Title: isocitrate dehydrogenase (NADP(+)) (IDH1) in Equus caballus

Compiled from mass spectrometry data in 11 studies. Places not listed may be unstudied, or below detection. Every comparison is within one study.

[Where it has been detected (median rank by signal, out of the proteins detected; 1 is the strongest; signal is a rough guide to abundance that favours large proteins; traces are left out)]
- yolk sac fluid; rank 21 of 660 (1 study)
- myofibroblasts; rank 120 of 3200 (1 study)
- endometrium; rank 130 of 2000 (1 study)
- uterine fluid; rank 63 of 360 (1 study)
- articular cartilage; rank 360 of 3000 (1 study)
- superficial digital flexor tendon; rank 530 of 4600 (1 study)
- right ventricle; rank 560 of 4600 (1 study)
- seminal plasma; rank 200 of 550 (1 study)
- right atrium; rank 570 of 3900 (2 studies, 560 to 580)
- common digital extensor tendon; rank 600 of 3800 (1 study)
- left ventricle; rank 600 of 3600 (2 studies)
- left atrium; rank 570 of 3100 (3 studies, 490 to 580)
- deep digital flexor tendon; rank 690 of 3900 (1 study)
- dental pulp; rank 470 of 880 (1 study)

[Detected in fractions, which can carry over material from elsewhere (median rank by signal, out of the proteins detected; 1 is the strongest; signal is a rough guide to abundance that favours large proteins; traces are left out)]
- blood plasma, depleted of abundant proteins; rank 200 of 930 (1 study)